== PAL (Phenylalanine ammonia-lyase), Oryza sativa [P14717] ==

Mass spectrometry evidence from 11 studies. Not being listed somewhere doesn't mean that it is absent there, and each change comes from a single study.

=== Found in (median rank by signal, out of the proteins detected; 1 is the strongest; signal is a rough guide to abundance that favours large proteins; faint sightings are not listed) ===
shoot	no. 70 of 4300 (1 study)
seedling	no. 75 of 4200 (1 study)
shoot (Oryza sativa with Rhizoctonia solani)	no. 84 of 4300 (1 study)
leaf (Oryza sativa with Magnaporthe oryzae)	no. 210 of 2300 (1 study)
leaf	no. 300 of 2900 (7 studies, 80 to 720)
leaf (Oryza sativa with Schizotetranychus oryzae)	no. 140 of 510 (1 study)
anther	no. 870 of 1700 (1 study)
seed	no. 2900 of 6000 (1 study)

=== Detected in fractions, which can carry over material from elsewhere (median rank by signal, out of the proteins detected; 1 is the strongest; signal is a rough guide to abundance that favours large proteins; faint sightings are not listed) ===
leaf, plasma membrane	no. 54 of 2000 (1 study)
etiolated seedling, plasma membrane	no. 140 of 1500 (1 study)
leaf sheath, plasma membrane	no. 270 of 1900 (1 study)
shoot, extracellular vesicles	no. 440 of 3900 (1 study)
shoot, extracellular vesicles (Oryza sativa with Rhizoctonia solani)	no. 490 of 3300 (1 study)

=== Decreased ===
leaves of two-week-old hydroponically grown rice plants; 150 mM NaCl (12 h) vs untreated: 2.1× (n=3)

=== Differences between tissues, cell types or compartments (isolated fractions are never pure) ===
Oryza sativa; seed vs leaf: 36× lower (n=3)